Title: Serine/threonine-protein kinase ATR (Atr), Rattus norvegicus

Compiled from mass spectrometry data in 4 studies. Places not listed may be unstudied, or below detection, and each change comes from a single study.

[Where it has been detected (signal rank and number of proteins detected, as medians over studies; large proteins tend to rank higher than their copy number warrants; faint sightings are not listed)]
  spermatocytes; rank 520 of 4300 (1 study)
  spermatids; rank 800 of 4200 (1 study)
  Sertoli cells; rank 1200 of 4400 (1 study)
  heart primordium; rank 3100 of 7200 (1 study)
  INS-1E cells; rank 4600 of 10000 (1 study)
  testis; rank 3500 of 5600 (1 study)
  primitive heart tube; rank 4500 of 7100 (1 study)

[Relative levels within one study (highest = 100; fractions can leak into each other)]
  fractions of INS-1E cells: membranes 100, whole 54, nucleus 46, cytoplasm 43

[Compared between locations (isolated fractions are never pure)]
  Rattus norvegicus INS-1E cells | cytoplasm vs total lysate | 1.7× lower (n=3)